Sgip1 (SH3-containing GRB2-like protein 3-interacting protein 1) in Mus musculus

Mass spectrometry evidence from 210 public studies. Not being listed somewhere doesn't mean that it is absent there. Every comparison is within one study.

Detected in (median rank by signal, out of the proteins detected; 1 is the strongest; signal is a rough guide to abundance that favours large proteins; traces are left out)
- thalamus | no. 420 of 5200 (2 studies, 320 to 520)
- midbrain | no. 540 of 5100 (1 study)
- medial prefrontal cortex | no. 400 of 2400 (1 study)
- cerebral cortex | no. 560 of 4500 (15 studies, middle half 520 to 640)
- mixed forebrain culture | no. 500 of 3300 (1 study)
- cultured hippocampal neurons | no. 590 of 4400 (1 study)
- striatum | no. 630 of 4700 (11 studies, middle half 570 to 880)
- dentate gyrus | no. 570 of 3800 (2 studies, 430 to 710)
- prefrontal cortex | no. 700 of 5600 (4 studies, 520 to 980)
- hippocampus | no. 620 of 4100 (44 studies, middle half 540 to 720)
- brain | no. 660 of 4400 (45 studies, middle half 510 to 940)
- frontal cortex | no. 740 of 5400 (2 studies, 700 to 780)
- corpus callosum | no. 800 of 5100 (2 studies, 620 to 980)
- hippocampal neurons | no. 990 of 7300 (2 studies, 930 to 1000)
- cortex | no. 590 of 2500 (5 studies, 170 to 870)
- hippocampal graft (Homo sapiens with Mus musculus) | no. 1000 of 7600 (1 study)
- hypothalamus | no. 770 of 3900 (9 studies, middle half 460 to 1000)
- ventral tegmental area | no. 740 of 3200 (1 study)
- neural retina | no. 1100 of 6200 (2 studies, 920 to 1200)
- forebrain | no. 950 of 4700 (2 studies, 460 to 1400)
- caudate putamen | no. 550 of 1500 (1 study)
- motor cortex | no. 690 of 2100 (1 study)
- hippocampal slice culture | no. 670 of 1800 (1 study)
- medial forebrain bundle | no. 620 of 1500 (1 study)
- olfactory bulb | no. 970 of 3600 (3 studies, 560 to 1300)
- Purkinje cells | no. 860 of 2600 (1 study)
- nucleus accumbens | no. 710 of 1700 (4 studies, 430 to 920)
- ventral mesencephalon | no. 670 of 1500 (1 study)
- retina | no. 1200 of 4500 (12 studies, middle half 1100 to 1400)
- primary neurons | no. 1800 of 9200 (1 study)
- brainstem | no. 1300 of 5000 (2 studies, 1300 to 1400)
- cerebellum | no. 1200 of 3500 (12 studies, middle half 920 to 1400)
- spinal cord | no. 1400 of 3400 (4 studies, 460 to 1600)
- hippocampal CA pyramidal cell layer | no. 1500 of 3800 (1 study)
- cortical neurons (Mus musculus with West Nile virus) | no. 1700 of 4800 (1 study)
- cortical neurons | no. 1800 of 5500 (6 studies, 960 to 2700)
- cortico-hippocampal neurons | no. 1600 of 3800 (1 study)
- astrocytes | no. 2200 of 6800 (2 studies, 1800 to 2600)
- dentate gyrus granule cell layer | no. 1700 of 3700 (1 study)
- glomeruli | no. 3400 of 9700 (1 study)
- AML cells | no. 2800 of 5600 (1 study)
- glomerulus | no. 3100 of 6300 (1 study)
- dorsal root ganglion | no. 3900 of 8800 (2 studies, 1900 to 5900)
- NSC-34 cells | no. 3400 of 6300 (1 study)
- circle of Willis | no. 2700 of 4000 (1 study)
- forebrain excitatory neurons | no. 3100 of 4700 (1 study)
- cancer-associated fibroblasts | no. 3500 of 5500 (1 study)
- large intestine | no. 4300 of 7300 (1 study)
- MIN6 cells | no. 4600 of 8300 (1 study)
- sciatic nerve | no. 4300 of 6800 (2 studies, 4000 to 4700)
- embryo head | no. 4800 of 7400 (1 study)
- kidney glomerulus | no. 5500 of 8800 (1 study)

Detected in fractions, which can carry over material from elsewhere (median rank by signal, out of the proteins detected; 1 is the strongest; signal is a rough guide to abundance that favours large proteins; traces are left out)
- cerebral cortex, synaptoneurosomes | no. 360 of 5500 (2 studies, 260 to 450)
- brain, synaptoneurosomes | no. 360 of 4300 (1 study)
- hippocampus, FACS-sorted mossy fiber synaptosomes | no. 290 of 2400 (1 study)
- brain, synaptic vesicles | no. 350 of 3100 (1 study)
- striatum synaptosomes, synaptosomes | no. 410 of 2500 (1 study)
- cerebral cortex, synaptosomes | no. 670 of 6400 (2 studies, 410 to 930)
- brain, extracellular vesicles | no. 530 of 3700 (1 study)
- hippocampus, synaptosomes | no. 620 of 4900 (4 studies, 370 to 1000)
- cerebral cortex, synaptic fraction | no. 360 of 1700 (1 study)
- hippocampus, P2 membrane fraction | no. 480 of 2900 (1 study)
- cortical neurons, membranes | no. 420 of 2100 (1 study)
- synaptosomes | no. 510 of 3000 (1 study)
- brain, synaptosomes | no. 420 of 1800 (1 study)
- hippocampus, autophagic vesicles | no. 430 of 1800 (1 study)
- brain, membranes | no. 630 of 3900 (3 studies, 460 to 700)
- frontal cortex, synaptosomes | no. 550 of 2800 (1 study)
- striatum, synaptosomes | no. 960 of 7800 (1 study)
- hippocampus, cytosol | no. 1000 of 7800 (1 study)
- brain, mitochondria | no. 720 of 3100 (1 study)
- inferior colliculus, synaptosome-enriched P2 fraction | no. 970 of 4700 (1 study)
- cerebral cortex, cytosol | no. 1400 of 8200 (1 study)

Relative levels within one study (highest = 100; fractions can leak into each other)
- brain 100, liver 20, kidney 18
- brain 100, liver 18, kidney 16
- brain 100, large intestine 5, stomach 3, lung 3
- dorsal spinal cord 100, dorsal root ganglion 85, sciatic nerve 27

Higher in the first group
- 4 weeks vs 1 week of age — brain of C57BL/6J mice — 2-fold (n=9)
- added Akkermansia muciniphila vs Bacteroides caecimuris alone, in control mice — feces of gnotobiotic mice colonized with Bacteroides caecimuris — quantified only in wild type, +Akkermansia (n=6)

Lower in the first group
- Compound 27 Elovl1 inhibitor (5 days) vs vehicle — cytoplasmic fraction of bone marrow cells from INR leukemic mice co-cultured with bone marrow endothelial cells — 2.9-fold (n=3)
- Compound 27 Elovl1 inhibitor (7 days) vs vehicle — membrane fraction of bone marrow cells from INR leukemic mice co-cultured with bone marrow endothelial cells — 2.8-fold (n=3)
- anti-THSD7A IgG vs control IgG, in wild-type mice — isolated glomeruli of mice — 1.9-fold (n=7)
- Mfn2 knockout vs control, at 8 weeks — YFP-high sorted Purkinje neurons of mice — 1.5-fold (n=3)
- glutamatergic neuron-specific Fbxo7 knockout vs wild type — synaptic membrane fraction from striatum of mice — 2.6-fold (n=3)

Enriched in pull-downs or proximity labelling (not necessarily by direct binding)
- TH-Cre;Rosa26-TurboID biotinylated-protein pull-down vs wild-type without TurboID — streptavidin pull-downs from brainstem of adult mice — 2.4-fold (n=3)
- BIN1 isoform 1-TurboID vs cytosolic TurboID proximity labeling — streptavidin pull-downs of TurboID-biotinylated proteins from hippocampus-cortex of adult C57BL/6J mice expressing TurboID in neurons after 5 days of biotin in drinking water — 2.1-fold (n=9)
- APEX2 labeling vs APEX2-negative control — streptavidin pull-downs from ventral midbrain of adult mice with APEX2 expressed in dopaminergic neurons — quantified only in VM APEX2 (n=4)

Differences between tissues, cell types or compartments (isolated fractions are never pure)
- isolated brain endothelial cells vs full brain tissue — Mus musculus — 88-fold lower (n=4)
- cerebellum vs frontal cortex — Mus musculus — 1.9-fold lower (n=8)
- kidney vs brain — Mus musculus — 5.7-fold lower (n=2)
- kidney vs brain — Mus musculus — 6.5-fold lower (n=2)
- liver vs brain — Mus musculus — 5.1-fold lower (n=2)
- liver vs brain — Mus musculus — 5.8-fold lower (n=2)

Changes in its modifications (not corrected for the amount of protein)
- S149 phosphorylation (Q8VD37): P301S (PS19) tauopathy model vs wild type — brain (anterior left hemisphere) of mice — 2-fold higher (n=4)
- S160 phosphorylation (Q8VD37): high KCl (56 mM, 5 min) vs low KCl (5.6 mM, 5 min) — cultured hippocampal neurons from mouse embryos (DIV21) — 2.3-fold lower (n=4)
- S371 phosphorylation (Q8VD37): high KCl (56 mM, 5 min) vs low KCl (5.6 mM, 5 min) — cultured hippocampal neurons from mouse embryos (DIV21) — 1.8-fold lower (n=4)
- S78 phosphorylation (Q8VD37): pilocarpine-induced status epilepticus vs mock treatment, both 4 h after, diazepam given to both — hippocampus of adult male C57BL/6N mice — 1.3-fold higher (n=4)
- T135 phosphorylation (Q8VD37): high KCl (56 mM, 5 min) vs low KCl (5.6 mM, 5 min) — cultured hippocampal neurons from mouse embryos (DIV21) — 1.7-fold lower (n=4)
- T182 phosphorylation (Q8VD37): high KCl (56 mM, 5 min) vs low KCl (5.6 mM, 5 min) — cultured hippocampal neurons from mouse embryos (DIV21) — 1.5-fold lower (n=4)
- Y68 phosphorylation (Q8VD37): pilocarpine-induced status epilepticus vs mock treatment, both 4 h after, diazepam given to both — hippocampus of adult male C57BL/6N mice — 1.5-fold higher (n=4)